## NTN1 (Netrin-1), Homo sapiens

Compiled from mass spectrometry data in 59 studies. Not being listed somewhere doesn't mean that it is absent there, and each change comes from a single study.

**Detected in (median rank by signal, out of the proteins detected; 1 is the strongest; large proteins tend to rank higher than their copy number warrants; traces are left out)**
* iPSC-derived astrocytes; no. 1100 of 6100 (2 studies, 1000 to 1200)
* right atrial appendage; no. 900 of 3900 (1 study)
* RD cells (Homo sapiens with Enterovirus A71); no. 930 of 2600 (1 study)
* iPSC-derived astrocytes (Homo sapiens with JC polyomavirus); no. 1800 of 7600 (1 study)
* femoral artery; no. 1300 of 3600 (1 study)
* iPSC-derived dopaminergic neurons; no. 2200 of 8800 (1 study)
* gingival fibroblasts (Homo sapiens with Human alphaherpesvirus 1); no. 1900 of 5200 (1 study)
* right atrium; no. 2000 of 5200 (2 studies, 1300 to 2700)
* iPSC-derived neural cells; no. 2600 of 8300 (1 study)
* cortical organoids; no. 2000 of 4900 (1 study)
* cartilage chondrocytes; no. 1700 of 3100 (1 study)
* tumor interstitial fluid; no. 1500 of 2200 (1 study)
* iPSC-derived cortical neurons; no. 2300 of 4600 (1 study)
* left atrium; no. 2700 of 5300 (1 study)
* thoracic aorta; no. 3200 of 6800 (1 study)
* midbrain organoids; no. 3500 of 6300 (1 study)
* cardiac organoids; no. 4000 of 6600 (1 study)
* iPSC-derived neuronal cells; no. 5000 of 7600 (1 study)
* Flp-In 293 cells; no. 5300 of 7700 (1 study)
* HEK293 cells; no. 5600 of 8500 (2 studies, 5500 to 5800)

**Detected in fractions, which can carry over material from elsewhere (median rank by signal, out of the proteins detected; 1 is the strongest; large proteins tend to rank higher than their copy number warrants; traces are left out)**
* iPSC-derived astrocytes, extracellular vesicles (Homo sapiens with JC polyomavirus); no. 120 of 3600 (1 study)
* LAPC-4 cells, extracellular vesicles; no. 180 of 5600 (1 study)
* iPSC-derived astrocytes, extracellular vesicles; no. 150 of 3600 (1 study)
* UM-UC-3 cells, extracellular matrix; no. 85 of 650 (1 study)
* HEK293T cells, extracellular vesicles; no. 300 of 2100 (3 studies, 290 to 1200)
* iPSC-derived astrocytes, culture medium; no. 380 of 3100 (1 study)
* skin, amyloid fibril extract; no. 300 of 1900 (1 study)
* H1975 cells, culture medium; no. 180 of 640 (1 study)
* keratinocytes, culture medium; no. 260 of 1200 (1 study)

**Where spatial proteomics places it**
* nucleus (UniProt gives secreted and cytoplasm); NCI-H1975 cells
* Golgi apparatus, including endosome and lysosome (UniProt gives secreted and cytoplasm); NCI-H322 cells
* endoplasmic reticulum (UniProt gives secreted and cytoplasm); HEK293 cells

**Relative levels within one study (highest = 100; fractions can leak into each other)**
* BT-549 cells 100, HCC1937 cells 78, HCC1569 cells 75, HCC1187 cells 65, down to LCC2 cells 43
* HCC1143 cells 100, HCC1419 cells 83, SUM149PT cells 79, BT-20 cells 67, down to CAL-51 cells 48
* HCC1599 cells 100, HCC2157 cells 92, BT-549 cells 41, MDA-MB-468 cells 40, down to MDA-MB-231 cells 32
* 697 cells 100, Kasumi-10 cells 55, TMD5 cells 46, CCRF-HSB-2 cells 40, down to KOPN-8 cells 9
* NCI-H1975 cells culture medium 100, NCI-H23 cells culture medium 5

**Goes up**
* cortical organoids (IDMA medium) vs undifferentiated iPSCs [10-week cortical organoids differentiated from human induced pluripotent stem cells vs human induced pluripotent stem cells (UCLiOO017-A-1 line)]: quantified only in IDMA organoid (n=3)
* ATTR amyloidosis vs AL amyloidosis [formalin-fixed paraffin-embedded endomyocardial biopsies from human heart]: 1.8-fold (n=28)
* KRAS G12D vs wild-type KRAS expression [human HEK293 Flp-In T-REx cells with tetracycline-induced KRAS-APEX2 fusion]: 1.8-fold (n=3)
* ferric ammonium citrate vs vehicle [human HEK-293 cells]: 2.7-fold (n=3)
* AOX expression in COX6B1 knockout vs COX6B1 knockout [human HEK293 cells]: 1.9-fold (n=3)
* Ngn2-induced neurons (18 days) vs hiPSCs [human hiPSC-derived Ngn2-induced neurons vs human hiPSCs]: 12-fold (n=2)
* day 17 of differentiation vs day 0 [human induced pluripotent stem cells differentiated into keratinocytes in culture]: quantified only in Day 17 (n=5)
* day 4 of differentiation vs day 0 iPSCs [human Ff-I01 iPSCs differentiated into hepatocyte-like cells in 2D culture]: 33-fold (n=2)
* day 7 of differentiation vs day 0 iPSCs [human Ff-I01 iPSCs differentiated into hepatocyte-like cells in 2D culture]: 8.9-fold (n=3)
* day 9 of differentiation vs day 0 iPSCs [human Ff-I01 iPSCs differentiated into hepatocyte-like cells in 2D culture]: 4.1-fold (n=3)
* day 21 of differentiation vs day 0 iPSCs [human Ff-I01 iPSCs differentiated into hepatocyte-like cells in 2D culture]: 3.4-fold (n=3)
* squamous cell carcinoma vs adenocarcinoma [early-stage non-small cell lung cancer tumours]: 1.6-fold (n=32)
* day 8 vs day 0 of neuronal induction, 2D culture [human ReNcell neural stem cells differentiated into neurons]: 1.8-fold (n=2)
* day 8 vs day 0 of neuronal induction, 3D culture [human ReNcell neural stem cells differentiated into neurons]: 1.6-fold (n=2)
* day 18 vs day 0 of neuronal induction, 3D culture [human ReNcell neural stem cells differentiated into neurons]: 1.6-fold (n=2)

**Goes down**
* nsp15 H235A EndoU mutant vs wild-type SARS-CoV-2 (72 h) [human stem cell-derived lung alveolar type II epithelial cells]: 2-fold (n=3)
* Torin vs DMSO [cultured human cells (FamC set)]: 1.3-fold (n=4)
* STIL vs FOXJ1-negative epithelium [laser-microdissected epithelial cells from human fallopian tube lesions and high-grade serous carcinoma]: quantified only in FOXJ1 negative (n=8)
* BI03058451 (1 µM, 24 h) vs DMSO [human HEK293 cells]: 1.3-fold (n=3)
* cycloheximide (100 µg/ml, 24 h) vs DMSO [human HEK293 cells]: 1.4-fold (n=3)
* CC-885 (1 µM, 24 h) vs DMSO [human HEK293 cells]: 1.4-fold (n=3)
* COX6B1 knockout vs wild type [human HEK293 cells]: 2.9-fold (n=3)
* iPSC 201B7 vs parental dermal fibroblasts [human induced pluripotent stem cells 201B7 vs human dermal fibroblasts HDF1388 in culture]: quantified only in Fibroblasts (n=3)
* passage 0 vs day 17 of differentiation [human induced pluripotent stem cells differentiated into keratinocytes in culture]: quantified only in Day 17 (n=5)
* imatinib-resistant K562IR vs imatinib-sensitive K562 [exosomes from human K562 chronic myeloid leukemia cells]: 17-fold (n=5)
* long-term estrogen-deprived (LTED) vs parental, both serum-starved and unstimulated [human MCF7 breast cancer cells]: quantified only in parental 0 min (n=3)
* RMC-7977 (168 h) vs DMSO [human PANC-1 pancreatic cancer cells]: 1.6-fold (n=3)
* H2O2 (60 min) vs untreated [chromatin fraction of human U2OS cells]: quantified only in untreated (n=4)

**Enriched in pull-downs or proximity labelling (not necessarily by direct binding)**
* P525L FUS-eGFP pull-down vs untargeted control pull-down [anti-GFP pull-downs from human iPSC-derived neurons]: quantified only in FUS P525L (n=3)
* Ac4GalNAz-labelled pull-down vs vehicle (DMSO) pull-down [streptavidin pull-downs of newly synthesized extracellular matrix proteins from human NCI-H358 lung carcinoma cell tumoroids]: quantified only in tumoroid Ac4GalNAz (n=4)
* endocytosed biotinylated capture vs control capture, hypoxia [streptavidin pull-downs from patient-derived glioblastoma culture U3047MG]: quantified only in Endocytosed hypoxia (n=3)

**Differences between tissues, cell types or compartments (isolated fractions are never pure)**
* subacromial bursa vs supraspinatus tendon [Homo sapiens]: 3.9-fold lower (n=7)